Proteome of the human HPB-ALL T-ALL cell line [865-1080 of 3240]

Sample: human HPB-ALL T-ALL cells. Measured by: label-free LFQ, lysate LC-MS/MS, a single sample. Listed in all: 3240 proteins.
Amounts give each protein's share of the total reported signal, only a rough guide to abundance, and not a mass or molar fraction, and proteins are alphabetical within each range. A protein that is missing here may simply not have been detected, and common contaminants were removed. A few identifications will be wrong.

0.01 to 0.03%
ATP-binding cassette sub-family D member 3 (ABCD3); Palmitoyl-protein thioesterase ABHD10, mitochondrial (ABHD10); Medium-chain specific acyl-CoA dehydrogenase, mitochondrial (ACADM); Cytoplasmic aconitate hydratase (ACO1/PDE2A); Fatty acid CoA ligase Acsl3 (ACSL3); Activity-dependent neuroprotector homeobox protein (ADNP); Alkyldihydroxyacetonephosphate synthase, peroxisomal (AGPS); Aminoacyl tRNA synthase complex-interacting multifunctional protein 2 (AIMP2); Aflatoxin B1 aldehyde reductase member 2 (AKR7A2/AKR7L/AKR7A3); Actin-related protein 2/3 complex subunit 4 (ARPC4); Actin-related protein 2/3 complex subunit 5 (ARPC5); Sodium/potassium-transporting ATPase subunit beta-3 (ATP1B3); ATP synthase peripheral stalk subunit F6, mitochondrial (ATP5PF); Large proline-rich protein BAG6 (BAG6); BH3-interacting domain death agonist (BID); 3'(2'),5'-bisphosphate nucleotidase 1 (BPNT1); Ribosome biogenesis protein BRX1 homolog (BRIX1); Calumenin (CALU); Calcium/calmodulin-dependent protein kinase type IV (CAMK4); Calpain-1 catalytic subunit (CAPN1); Calcium-regulated heat-stable protein 1 (CARHSP1); Probable cysteine--tRNA ligase, mitochondrial (CARS2); T-cell surface glycoprotein CD1e, membrane-associated (CD1E); T-cell surface glycoprotein CD3 epsilon chain (CD3E); T-cell surface glycoprotein CD5 (CD5); Cyclin-dependent kinase 2 (CDK2); CUGBP Elav-like family member 1 (CELF1).
Centromere protein V (CENPV); UMP-CMP kinase (CMPK1); CCHC-type zinc finger nucleic acid binding protein (CNBP); Calponin-3 (CNN3); Catechol O-methyltransferase (COMT); COP9 signalosome complex subunit 6 (COPS6); Cytochrome c oxidase subunit 5A, mitochondrial (COX5A); Crk-like protein (CRKL); Beta-catenin-like protein 1 (CTNNBL1); Dipeptidyl peptidase 1 (CTSC); Cathepsin D (CTSD); Drebrin-like protein (DBNL); Dynactin subunit 1 (DCTN1); D-dopachrome decarboxylase (DDT/DDTL); ATP-dependent RNA helicase DDX19A (DDX19A/DDX19B/DDX25); Probable ATP-dependent RNA helicase DDX23 (DDX23); Diacylglycerol kinase alpha (DGKA); Dihydrolipoyllysine-residue succinyltransferase component of 2-oxoglutarate dehydrogenase complex, mitochondrial (DLST); DnaJ homolog subfamily A member 2 (DNAJA2); DnaJ homolog subfamily C member 8 (DNAJC8); Dynamin-1-like protein (DNM1L); 5-hydroxymethyl-dUMP N-hydrolase (DNPH1); Developmentally-regulated GTP-binding protein 1 (DRG1); Thymidylate kinase (DTYMK); Cytoplasmic dynein 1 intermediate chain 2 (DYNC1I2); Eukaryotic translation initiation factor 1 (EIF1); Eukaryotic translation initiation factor 2A (EIF2A).
Eukaryotic translation initiation factor 3 subunit H (EIF3H); Zinc phosphodiesterase ELAC protein 2 (ELAC2); Elongin-B (ELOB); Very long chain fatty acid elongase 5 (ELOVL5); Protein 4.1 (EPB41); Electron transfer flavoprotein subunit beta (ETFB); Ubiquitin-like FUBI-ribosomal protein eS30 fusion protein (FAU); Pre-mRNA 3'-end-processing factor FIP1 (FIP1L1); Formin-binding protein 1 (FNBP1); Far upstream element-binding protein 3 (FUBP3); Polypeptide N-acetylgalactosaminyltransferase 2 (GALNT2); Rab GDP dissociation inhibitor alpha (GDI1); Glutaredoxin-3 (GLRX3); Glutaminase kidney isoform, mitochondrial (GLS); Guanine nucleotide-binding protein G(I)/G(S)/G(T) subunit beta-2 (GNB2); GrpE protein homolog 1, mitochondrial (GRPEL1); Glutathione synthetase (GSS); GTP-binding protein 4 (GTPBP4); Heat shock 70 kDa protein 4L (HSPA4L); Protein Red (IK); Phosphatidylinositol 3,4,5-trisphosphate 5-phosphatase 1 (INPP5D/CLNK); Inositol 1,4,5-triphosphate receptor associated 2 (IRAG2); Kinesin-like protein KIF11 (KIF11); Kinesin-like protein KIF2C (KIF2C); Kinesin-like protein KIFC1 (KIFC1); Kinectin (KTN1/MARF1); La-related protein 1 (LARP1/LARP1B).
LIM and SH3 domain protein 1 (LASP1/NEBL); U6 snRNA-associated Sm-like protein LSm2 (LSM2); Luc7-like protein 3 (LUC7L3); Dual specificity mitogen-activated protein kinase kinase 2 (MAP2K2); Microtubule-associated protein 4 (MAP4); Mitogen-activated protein kinase 1 (MAPK1); Muscleblind-like protein 1 (MBNL1); MORF4 family-associated protein 1 (MRFAP1); mRNA turnover protein 4 homolog (MRTO4); Mitochondrial carrier homolog 2 (MTCH2); Exosome RNA helicase MTR4 (MTREX); Myb-binding protein 1A (MYBBP1A); Myosin light chain 3 (MYL3); N-alpha-acetyltransferase 10 (NAA10/NAA11); Condensin complex subunit 3 (NCAPG); Acyl carrier protein, mitochondrial (NDUFAB1); Nuclear factor NF-kappa-B p100 subunit (NFKB2); Protein NipSnap homolog 1 (NIPSNAP1); Nitric oxide synthase-interacting protein (NOSIP); Vesicle-fusing ATPase (NSF); Nucleobindin-2 (NUCB2); Nuclear pore complex protein Nup153 (NUP153); Nuclear pore complex protein Nup155 (NUP155); Nuclear RNA export factor 1 (NXF1); UDP-N-acetylglucosamine--peptide N-acetylglucosaminyltransferase 110 kDa subunit (OGT); Succinyl-CoA:3-ketoacid coenzyme A transferase 1, mitochondrial (OXCT1/OXCT2); Pyruvate dehydrogenase E1 component subunit alpha, somatic form, mitochondrial (PDHA1/PDHA2).
Pyruvate dehydrogenase E1 component subunit beta, mitochondrial (PDHB); Xaa-Pro dipeptidase (PEPD); Pescadillo homolog (PES1); Prefoldin subunit 5 (PFDN5); ATP-dependent 6-phosphofructokinase, liver type (PFKL); ATP-dependent 6-phosphofructokinase, muscle type (PFKM); Serine/threonine-protein phosphatase PGAM5, mitochondrial (PGAM5); Phosphopentomutase (PGM2); Pleiotropic regulator 1 (PLRG1); Polyribonucleotide nucleotidyltransferase 1, mitochondrial (PNPT1); DNA polymerase alpha catalytic subunit (POLA1); Polymerase delta-interacting protein 3 (POLDIP3); Inorganic pyrophosphatase 2, mitochondrial (PPA2); Peptidyl-prolyl cis-trans isomerase H (PPIH); Serine/threonine-protein phosphatase PP1-beta catalytic subunit (PPP1CB); Serine/threonine-protein phosphatase 5 (PPP5C); Peroxiredoxin-4 (PRDX4); Prolyl endopeptidase (PREP); U4/U6 small nuclear ribonucleoprotein Prp31 (PRPF31); U4/U6 small nuclear ribonucleoprotein Prp4 (PRPF4); Pre-mRNA-processing factor 40 homolog A (PRPF40A/PRPF40B); Protein PRRC2C (PRRC2C); Proteasome subunit beta type-5 (PSMB5); Proteasome subunit beta type-7 (PSMB7); 26S proteasome non-ATPase regulatory subunit 10 (PSMD10); 26S proteasome non-ATPase regulatory subunit 14 (PSMD14); 26S proteasome non-ATPase regulatory subunit 7 (PSMD7).
26S proteasome non-ATPase regulatory subunit 8 (PSMD8); Ras-related protein Rab-14 (RAB14); Ras-related protein Rab-21 (RAB21); Ras-related protein Rab-2A (RAB2A); Ras-related protein Rab-5C (RAB5C); Double-strand-break repair protein rad21 homolog (RAD21/RAD21L1); Ras-related protein Rap-1b (RAP1B/RAP1BL); RNA-binding protein 25 (RBM25); CapZ-interacting protein (RCSD1); Replication factor C subunit 2 (RFC2); Replication factor C subunit 3 (RFC3); Replication factor C subunit 4 (RFC4); Replication factor C subunit 5 (RFC5); RNA-binding protein with serine-rich domain 1 (RNPS1); Replication protein A 14 kDa subunit (RPA3); Ribose-5-phosphate isomerase (RPIA); Regulation of nuclear pre-mRNA domain-containing protein 1B (RPRD1B); Small ribosomal subunit protein uS14 (RPS29); Ribonucleoside-diphosphate reductase large subunit (RRM1); Ribosomal RNA processing protein 1 homolog B (RRP1B); Reticulon-4 (RTN4); U4/U6.U5 tri-snRNP-associated protein 1 (SART1); Vesicle-trafficking protein SEC22b (SEC22B); Protein transport protein Sec23B (SEC23B); Protein transport protein Sec31A (SEC31A); Selenide, water dikinase 1 (SEPHS1); Splicing factor 3B subunit 4 (SF3B4).
Splicing factor 3B subunit 6 (SF3B6); Adapter SH3BGRL (SH3BGRL); SH3 domain-containing kinase-binding protein 1 (SH3KBP1); Neutral amino acid transporter B(0) (SLC1A5); Equilibrative nucleoside transporter 1 (SLC29A1); Small acidic protein (SMAP); SWI/SNF complex subunit SMARCC2 (SMARCC2); SWI/SNF-related matrix-associated actin-dependent regulator of chromatin subfamily E member 1 (SMARCE1); Spermine synthase (SMS); U1 small nuclear ribonucleoprotein A (SNRPA); Sorting nexin-1 (SNX1); Protein SON (SON); Spermidine synthase (SRM); Signal recognition particle subunit SRP68 (SRP68); SRSF protein kinase 1 (SRPK1/SRPK3); Cohesin subunit SA-2 (STAG2/STAG3); Signal transducer and activator of transcription 1-alpha/beta (STAT1); Signal transducer and activator of transcription 5B (STAT5B); Serine/threonine-protein kinase 26 (STK26/STK25); Stomatin-like protein 2, mitochondrial (STOML2); SURP and G-patch domain-containing protein 2 (SUGP2); Small ubiquitin-related modifier 1 (SUMO1); Transcription elongation factor SPT6 (SUPT6H); Transcription factor A, mitochondrial (TFAM); Nucleolysin TIAR (TIAL1); Transmembrane emp24 domain-containing protein 10 (TMED10); Transportin-3 (TNPO3).
Mitochondrial import receptor subunit TOM22 homolog (TOMM22); Mitochondrial import receptor subunit TOM40 homolog (TOMM40); Targeting protein for Xklp2 (TPX2); Heat shock protein 75 kDa, mitochondrial (TRAP1); T cell receptor beta constant 2 (TRBC2/TRBC1); E3 ubiquitin/ISG15 ligase TRIM25 (TRIM25); Multifunctional methyltransferase subunit TRM112-like protein (TRMT112); Tetratricopeptide repeat protein 1 (TTC1); Thioredoxin domain-containing protein 17 (TXNDC17); Thioredoxin domain-containing protein 5 (TXNDC5); Ubiquitin-conjugating enzyme E2 C (UBE2C); Ubiquitin-conjugating enzyme E2 K (UBE2K); Ubiquitin-conjugating enzyme E2 L3 (UBE2L3); UDP-glucose:glycoprotein glucosyltransferase 1 (UGGT1/UGGT2); Uridine 5'-monophosphate synthase (UMPS); Vesicle-associated membrane protein-associated protein A (VAPA); Vacuolar protein sorting-associated protein 35 (VPS35); Tryptophan--tRNA ligase, cytoplasmic (WARS1); WD repeat and HMG-box DNA-binding protein 1 (WDHD1); Ribosome biogenesis protein WDR12 (WDR12); WD repeat-containing protein 82 (WDR82); Xaa-Pro aminopeptidase 1 (XPNPEP1); Exportin-T (XPOT); YTH domain-containing family protein 2 (YTHDF2); Zinc finger CCCH-type antiviral protein 1 (ZC3HAV1); BUB3-interacting and GLEBS motif-containing protein ZNF207 (ZNF207); DBIRD complex subunit ZNF326 (ZNF326).